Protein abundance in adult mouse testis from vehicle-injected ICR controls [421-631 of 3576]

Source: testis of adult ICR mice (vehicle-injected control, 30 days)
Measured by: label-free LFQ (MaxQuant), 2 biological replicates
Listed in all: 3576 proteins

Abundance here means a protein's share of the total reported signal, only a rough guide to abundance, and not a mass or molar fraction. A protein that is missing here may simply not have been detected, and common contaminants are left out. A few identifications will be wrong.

{"gene name": "Ruvbl2", "abundance (%)": 0.046, "detected in": "2/2"}
{"gene name": "Ssb", "abundance (%)": 0.046, "detected in": "2/2"}
{"gene name": "Dbi", "abundance (%)": 0.046, "detected in": "2/2"}
{"gene name": "Vps35", "abundance (%)": 0.046, "detected in": "2/2"}
{"gene name": "Prpf8", "abundance (%)": 0.046, "detected in": "2/2"}
{"gene name": "Fus", "abundance (%)": 0.046, "detected in": "2/2"}
{"gene name": "Prps1", "abundance (%)": 0.045, "detected in": "2/2"}
{"gene name": "Sec23ip", "abundance (%)": 0.045, "detected in": "2/2"}
{"gene name": "Ppt1", "abundance (%)": 0.045, "detected in": "2/2"}
{"gene name": "Ddost", "abundance (%)": 0.045, "detected in": "2/2"}
{"gene name": "Idh3a", "abundance (%)": 0.045, "detected in": "2/2"}
{"gene name": "D1Pas1", "abundance (%)": 0.045, "detected in": "2/2"}
{"gene name": "Nsfl1c", "abundance (%)": 0.045, "detected in": "2/2"}
{"gene name": "Hnrnpa1", "abundance (%)": 0.044, "detected in": "2/2"}
{"gene name": "Lancl2", "abundance (%)": 0.044, "detected in": "2/2"}
{"gene name": "Pdcd6ip", "abundance (%)": 0.044, "detected in": "2/2"}
{"gene name": "Qars1", "abundance (%)": 0.044, "detected in": "2/2"}
{"gene name": "Cul3", "abundance (%)": 0.044, "detected in": "2/2"}
{"gene name": "Mpi", "abundance (%)": 0.044, "detected in": "2/2"}
{"gene name": "Aldh1b1", "abundance (%)": 0.044, "detected in": "2/2"}
{"gene name": "Rps7", "abundance (%)": 0.044, "detected in": "2/2"}
{"gene name": "H1-3", "abundance (%)": 0.044, "detected in": "1/2"}
{"gene name": "Psmd13", "abundance (%)": 0.043, "detected in": "2/2"}
{"gene name": "Hspb1", "abundance (%)": 0.043, "detected in": "2/2"}
{"gene name": "Rpl27", "abundance (%)": 0.043, "detected in": "2/2"}
{"gene name": "Phb2", "abundance (%)": 0.043, "detected in": "2/2"}
{"gene name": "Psmc6", "abundance (%)": 0.043, "detected in": "2/2"}
{"gene name": "Ilf3", "abundance (%)": 0.043, "detected in": "2/2"}
{"gene name": "Ap2a1", "abundance (%)": 0.043, "detected in": "2/2"}
{"gene name": "Tsn", "abundance (%)": 0.043, "detected in": "2/2"}
{"gene name": "Gnai2", "abundance (%)": 0.043, "detected in": "2/2"}
{"gene name": "Usp5", "abundance (%)": 0.043, "detected in": "2/2"}
{"gene name": "Psmb5", "abundance (%)": 0.043, "detected in": "2/2"}
{"gene name": "Rps11", "abundance (%)": 0.043, "detected in": "2/2"}
{"gene name": "Srsf3", "abundance (%)": 0.043, "detected in": "2/2"}
{"gene name": "Spaca9", "abundance (%)": 0.043, "detected in": "2/2"}
{"gene name": "Fh", "abundance (%)": 0.043, "detected in": "2/2"}
{"gene name": "Rpl24", "abundance (%)": 0.043, "detected in": "2/2"}
{"gene name": "Epb41l2", "abundance (%)": 0.043, "detected in": "2/2"}
{"gene name": "Dazap1", "abundance (%)": 0.042, "detected in": "2/2"}
{"gene name": "Khsrp", "abundance (%)": 0.042, "detected in": "2/2"}
{"gene name": "Cyb5r3", "abundance (%)": 0.042, "detected in": "2/2"}
{"gene name": "Lypd4", "abundance (%)": 0.042, "detected in": "2/2"}
{"gene name": "Pdcd5", "abundance (%)": 0.042, "detected in": "2/2"}
{"gene name": "Bcat2", "abundance (%)": 0.042, "detected in": "2/2"}
{"gene name": "Cox6b2", "abundance (%)": 0.042, "detected in": "2/2"}
{"gene name": "Glrx3", "abundance (%)": 0.042, "detected in": "2/2"}
{"gene name": "Psmc5", "abundance (%)": 0.042, "detected in": "2/2"}
{"gene name": "Tst", "abundance (%)": 0.042, "detected in": "2/2"}
{"gene name": "Phgdh", "abundance (%)": 0.042, "detected in": "2/2"}
{"gene name": "Dnah8", "abundance (%)": 0.041, "detected in": "2/2"}
{"gene name": "Kng1", "abundance (%)": 0.041, "detected in": "2/2"}
{"gene name": "Gstm7", "abundance (%)": 0.041, "detected in": "2/2"}
{"gene name": "Rpl8", "abundance (%)": 0.041, "detected in": "2/2"}
{"gene name": "Prpf19", "abundance (%)": 0.041, "detected in": "2/2"}
{"gene name": "Trim36", "abundance (%)": 0.04, "detected in": "2/2"}
{"gene name": "Psma4", "abundance (%)": 0.04, "detected in": "2/2"}
{"gene name": "Rpl13a", "abundance (%)": 0.04, "detected in": "2/2"}
{"gene name": "Rpl14", "abundance (%)": 0.04, "detected in": "2/2"}
{"gene name": "Zp3r", "abundance (%)": 0.04, "detected in": "2/2"}
{"gene name": "Lamtor1", "abundance (%)": 0.04, "detected in": "2/2"}
{"gene name": "Rps6", "abundance (%)": 0.04, "detected in": "2/2"}
{"gene name": "Gnb2", "abundance (%)": 0.04, "detected in": "2/2"}
{"gene name": "Rnls", "abundance (%)": 0.04, "detected in": "2/2"}
{"gene name": "Rpl23a", "abundance (%)": 0.04, "detected in": "2/2"}
{"gene name": "Rpl19", "abundance (%)": 0.04, "detected in": "2/2"}
{"gene name": "Flna", "abundance (%)": 0.04, "detected in": "2/2"}
{"gene name": "H2az2/H2az1", "abundance (%)": 0.04, "detected in": "2/2"}
{"gene name": "Psmd11", "abundance (%)": 0.04, "detected in": "2/2"}
{"gene name": "Aldh6a1", "abundance (%)": 0.039, "detected in": "2/2"}
{"gene name": "Srsf1", "abundance (%)": 0.039, "detected in": "2/2"}
{"gene name": "Psmc1", "abundance (%)": 0.039, "detected in": "2/2"}
{"gene name": "Parp1", "abundance (%)": 0.039, "detected in": "2/2"}
{"gene name": "Rps10", "abundance (%)": 0.039, "detected in": "2/2"}
{"gene name": "Hsd3b6", "abundance (%)": 0.039, "detected in": "2/2"}
{"gene name": "Ywhah", "abundance (%)": 0.039, "detected in": "2/2"}
{"gene name": "Acly", "abundance (%)": 0.039, "detected in": "2/2"}
{"gene name": "Gstm6", "abundance (%)": 0.039, "detected in": "2/2"}
{"gene name": "Tecr", "abundance (%)": 0.039, "detected in": "2/2"}
{"gene name": "Wdr35", "abundance (%)": 0.039, "detected in": "2/2"}
{"gene name": "Hnrnpul1", "abundance (%)": 0.038, "detected in": "2/2"}
{"gene name": "Arhgdia", "abundance (%)": 0.038, "detected in": "2/2"}
{"gene name": "Psmd12", "abundance (%)": 0.038, "detected in": "2/2"}
{"gene name": "Efhd2", "abundance (%)": 0.038, "detected in": "2/2"}
{"gene name": "Psmd6", "abundance (%)": 0.038, "detected in": "2/2"}
{"gene name": "Tpt1", "abundance (%)": 0.038, "detected in": "2/2"}
{"gene name": "Hmox2", "abundance (%)": 0.038, "detected in": "2/2"}
{"gene name": "Eef1b", "abundance (%)": 0.038, "detected in": "2/2"}
{"gene name": "Ap1m1", "abundance (%)": 0.038, "detected in": "2/2"}
{"gene name": "Psmd3", "abundance (%)": 0.038, "detected in": "2/2"}
{"gene name": "Col6a2", "abundance (%)": 0.038, "detected in": "2/2"}
{"gene name": "Rps14", "abundance (%)": 0.038, "detected in": "2/2"}
{"gene name": "Copa", "abundance (%)": 0.038, "detected in": "2/2"}
{"gene name": "Rpl5", "abundance (%)": 0.038, "detected in": "2/2"}
{"gene name": "Ppid", "abundance (%)": 0.038, "detected in": "2/2"}
{"gene name": "Bag6", "abundance (%)": 0.037, "detected in": "2/2"}
{"gene name": "Eif4a2", "abundance (%)": 0.037, "detected in": "2/2"}
{"gene name": "Prdx5", "abundance (%)": 0.037, "detected in": "2/2"}
{"gene name": "Spaca1", "abundance (%)": 0.037, "detected in": "2/2"}
{"gene name": "Snrnp200", "abundance (%)": 0.037, "detected in": "2/2"}
{"gene name": "Capzb", "abundance (%)": 0.037, "detected in": "2/2"}
{"gene name": "Cyb5a", "abundance (%)": 0.037, "detected in": "2/2"}
{"gene name": "Rpl31", "abundance (%)": 0.037, "detected in": "2/2"}
{"gene name": "Nap1l4", "abundance (%)": 0.037, "detected in": "2/2"}
{"gene name": "Gspt1/Gspt2", "abundance (%)": 0.036, "detected in": "2/2"}
{"gene name": "Cyct", "abundance (%)": 0.036, "detected in": "2/2"}
{"gene name": "Bloc1s5", "abundance (%)": 0.036, "detected in": "2/2"}
{"gene name": "Rpl9", "abundance (%)": 0.036, "detected in": "2/2"}
{"gene name": "Adissp", "abundance (%)": 0.036, "detected in": "2/2"}
{"gene name": "Lap3", "abundance (%)": 0.036, "detected in": "2/2"}
{"gene name": "Sumo2", "abundance (%)": 0.036, "detected in": "2/2"}
{"gene name": "Rpl37a", "abundance (%)": 0.036, "detected in": "2/2"}
{"gene name": "Got2", "abundance (%)": 0.036, "detected in": "2/2"}
{"gene name": "Eif2s1", "abundance (%)": 0.036, "detected in": "2/2"}
{"gene name": "Glipr1l1", "abundance (%)": 0.035, "detected in": "2/2"}
{"gene name": "Tmed10", "abundance (%)": 0.035, "detected in": "2/2"}
{"gene name": "Hmga1", "abundance (%)": 0.035, "detected in": "2/2"}
{"gene name": "Erp44", "abundance (%)": 0.035, "detected in": "2/2"}
{"gene name": "Rars1", "abundance (%)": 0.035, "detected in": "2/2"}
{"gene name": "Sptbn1", "abundance (%)": 0.035, "detected in": "2/2"}
{"gene name": "Usp7", "abundance (%)": 0.035, "detected in": "2/2"}
{"gene name": "Mapre1", "abundance (%)": 0.035, "detected in": "2/2"}
{"gene name": "Hnrnpab", "abundance (%)": 0.035, "detected in": "2/2"}
{"gene name": "Psma8", "abundance (%)": 0.035, "detected in": "2/2"}
{"gene name": "Aars1", "abundance (%)": 0.035, "detected in": "2/2"}
{"gene name": "Ehd1", "abundance (%)": 0.034, "detected in": "2/2"}
{"gene name": "Tufm", "abundance (%)": 0.034, "detected in": "2/2"}
{"gene name": "Prep", "abundance (%)": 0.034, "detected in": "2/2"}
{"gene name": "Fhl4", "abundance (%)": 0.034, "detected in": "2/2"}
{"gene name": "Otub1", "abundance (%)": 0.034, "detected in": "2/2"}
{"gene name": "Uqcrb", "abundance (%)": 0.034, "detected in": "2/2"}
{"gene name": "Gcn1", "abundance (%)": 0.034, "detected in": "2/2"}
{"gene name": "Rpl10", "abundance (%)": 0.034, "detected in": "2/2"}
{"gene name": "Eif3b", "abundance (%)": 0.034, "detected in": "2/2"}
{"gene name": "Tln1", "abundance (%)": 0.034, "detected in": "2/2"}
{"gene name": "Rpl34", "abundance (%)": 0.034, "detected in": "2/2"}
{"gene name": "Scml2", "abundance (%)": 0.034, "detected in": "2/2"}
{"gene name": "Eif3l", "abundance (%)": 0.034, "detected in": "2/2"}
{"gene name": "Mlec", "abundance (%)": 0.033, "detected in": "2/2"}
{"gene name": "Serbp1", "abundance (%)": 0.033, "detected in": "2/2"}
{"gene name": "Csrp1", "abundance (%)": 0.033, "detected in": "2/2"}
{"gene name": "Psmb6", "abundance (%)": 0.033, "detected in": "2/2"}
{"gene name": "Dnaja2", "abundance (%)": 0.033, "detected in": "2/2"}
{"gene name": "Tbcb", "abundance (%)": 0.033, "detected in": "2/2"}
{"gene name": "Pgm1", "abundance (%)": 0.033, "detected in": "2/2"}
{"gene name": "Hp", "abundance (%)": 0.033, "detected in": "2/2"}
{"gene name": "Acadl", "abundance (%)": 0.033, "detected in": "2/2"}
{"gene name": "Lta4h", "abundance (%)": 0.033, "detected in": "2/2"}
{"gene name": "Snrpd3", "abundance (%)": 0.033, "detected in": "2/2"}
{"gene name": "Pcmt1", "abundance (%)": 0.033, "detected in": "2/2"}
{"gene name": "Upf1", "abundance (%)": 0.033, "detected in": "2/2"}
{"gene name": "Myh10", "abundance (%)": 0.033, "detected in": "2/2"}
{"gene name": "Eif2s3x", "abundance (%)": 0.033, "detected in": "2/2"}
{"gene name": "Cox5b", "abundance (%)": 0.033, "detected in": "2/2"}
{"gene name": "Fgg", "abundance (%)": 0.033, "detected in": "2/2"}
{"gene name": "Glod4", "abundance (%)": 0.033, "detected in": "2/2"}
{"gene name": "Acrv1", "abundance (%)": 0.032, "detected in": "2/2"}
{"gene name": "Sf3b1", "abundance (%)": 0.032, "detected in": "2/2"}
{"gene name": "Echs1", "abundance (%)": 0.032, "detected in": "2/2"}
{"gene name": "Tomm70", "abundance (%)": 0.032, "detected in": "2/2"}
{"gene name": "Actr1a", "abundance (%)": 0.032, "detected in": "2/2"}
{"gene name": "Spink2", "abundance (%)": 0.032, "detected in": "2/2"}
{"gene name": "Gykl1", "abundance (%)": 0.032, "detected in": "2/2"}
{"gene name": "Rps23", "abundance (%)": 0.032, "detected in": "2/2"}
{"gene name": "Psmc4", "abundance (%)": 0.032, "detected in": "2/2"}
{"gene name": "Nagk", "abundance (%)": 0.032, "detected in": "2/2"}
{"gene name": "Sdhb", "abundance (%)": 0.032, "detected in": "2/2"}
{"gene name": "Cops4", "abundance (%)": 0.031, "detected in": "2/2"}
{"gene name": "Csl", "abundance (%)": 0.031, "detected in": "2/2"}
{"gene name": "Rps17", "abundance (%)": 0.031, "detected in": "2/2"}
{"gene name": "Dnpep", "abundance (%)": 0.031, "detected in": "2/2"}
{"gene name": "Psmd4", "abundance (%)": 0.031, "detected in": "2/2"}
{"gene name": "Dynll2", "abundance (%)": 0.031, "detected in": "2/2"}
{"gene name": "Ube2v2", "abundance (%)": 0.031, "detected in": "2/2"}
{"gene name": "Tra2b", "abundance (%)": 0.031, "detected in": "2/2"}
{"gene name": "Actl7b", "abundance (%)": 0.031, "detected in": "2/2"}
{"gene name": "Fasn", "abundance (%)": 0.031, "detected in": "2/2"}
{"gene name": "Myl6", "abundance (%)": 0.031, "detected in": "2/2"}
{"gene name": "Cnbp", "abundance (%)": 0.031, "detected in": "2/2"}
{"gene name": "Ddx39a", "abundance (%)": 0.031, "detected in": "2/2"}
{"gene name": "Srsf7", "abundance (%)": 0.031, "detected in": "2/2"}
{"gene name": "Srsf6", "abundance (%)": 0.031, "detected in": "2/2"}
{"gene name": "Mtarc2", "abundance (%)": 0.031, "detected in": "2/2"}
{"gene name": "Mesd", "abundance (%)": 0.031, "detected in": "2/2"}
{"gene name": "Lamp1", "abundance (%)": 0.031, "detected in": "2/2"}
{"gene name": "Dnajb11", "abundance (%)": 0.031, "detected in": "2/2"}
{"gene name": "Dpysl3", "abundance (%)": 0.03, "detected in": "2/2"}
{"gene name": "Slc25a5", "abundance (%)": 0.03, "detected in": "2/2"}
{"gene name": "Etf1", "abundance (%)": 0.03, "detected in": "2/2"}
{"gene name": "Clic1", "abundance (%)": 0.03, "detected in": "2/2"}
{"gene name": "Ilf2", "abundance (%)": 0.03, "detected in": "2/2"}
{"gene name": "Dync1li2", "abundance (%)": 0.03, "detected in": "2/2"}
{"gene name": "Itpa", "abundance (%)": 0.03, "detected in": "2/2"}
{"gene name": "Atp6v1a", "abundance (%)": 0.03, "detected in": "2/2"}
{"gene name": "Ndufv1", "abundance (%)": 0.03, "detected in": "2/2"}
{"gene name": "Cisd1", "abundance (%)": 0.03, "detected in": "2/2"}
{"gene name": "Ube2m", "abundance (%)": 0.03, "detected in": "2/2"}
{"gene name": "Gapdhs", "abundance (%)": 0.03, "detected in": "2/2"}
{"gene name": "Hmgb1", "abundance (%)": 0.03, "detected in": "2/2"}
{"gene name": "Erp29", "abundance (%)": 0.03, "detected in": "2/2"}
{"gene name": "Psmd14", "abundance (%)": 0.03, "detected in": "2/2"}
{"gene name": "Lypd11", "abundance (%)": 0.03, "detected in": "2/2"}
{"gene name": "Vamp3", "abundance (%)": 0.029, "detected in": "2/2"}
{"gene name": "Stt3a", "abundance (%)": 0.029, "detected in": "2/2"}
{"gene name": "Aldoart2", "abundance (%)": 0.029, "detected in": "2/2"}
{"gene name": "Prkar2a", "abundance (%)": 0.029, "detected in": "2/2"}
{"gene name": "Ighg2c", "abundance (%)": 0.029, "detected in": "2/2"}
{"gene name": "Prxl2a", "abundance (%)": 0.029, "detected in": "2/2"}
{"gene name": "Syncrip", "abundance (%)": 0.029, "detected in": "2/2"}
{"gene name": "Psmb1", "abundance (%)": 0.029, "detected in": "2/2"}
{"gene name": "Npl", "abundance (%)": 0.029, "detected in": "2/2"}